**fat-5 Delta(9)-fatty-acid desaturase fat-5, Caenorhabditis elegans**

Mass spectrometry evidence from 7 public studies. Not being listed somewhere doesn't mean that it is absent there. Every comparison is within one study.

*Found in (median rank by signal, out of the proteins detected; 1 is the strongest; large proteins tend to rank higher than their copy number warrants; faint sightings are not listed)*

* whole organism; no. 1500 of 4200 (2 studies, 1200 to 1800)
* whole body; no. 2800 of 5200 (3 studies, 1200 to 2900)

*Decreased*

* soluble fraction of lysate from non-synchronized hsp-17 deletion Caenorhabditis elegans heated at 37 °C; added Hsp17 vs no added chaperone: 3.6-fold (n=4)
* soluble fraction of lysate from non-synchronized hsp-17 deletion Caenorhabditis elegans heated at 37 °C; added Sip1 vs no added chaperone: 2.1-fold (n=4)
* whole adult Caenorhabditis elegans worms fed E. coli HT115; adult day 12 vs adult day 2, both control RNAi: 2.3-fold (n=5)
* young adult Caenorhabditis elegans worms; vhl-1(ok161) mutant vs wild type: 5.4-fold (n=3)
* whole 4-day-old adult Caenorhabditis elegans EG1285 unc-47p::GFP GABAergic reporter worms; 200 µg/mL silica nanoparticles vs water mock control: 4.1-fold (n=6)

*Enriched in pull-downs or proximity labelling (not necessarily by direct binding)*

* streptavidin pull-downs of biotinylated proteins from whole L4/young adult Caenorhabditis elegans MP3 strain; SUTU-7::TurboID pull-down vs SEC-61.B TurboID control: 2.4-fold (n=3)
* streptavidin pull-downs of biotinylated proteins from whole L4/young adult Caenorhabditis elegans MP3 strain; SUTU-7::TurboID pull-down in maco-1 mutant vs SEC-61.B TurboID control: 3-fold (n=3)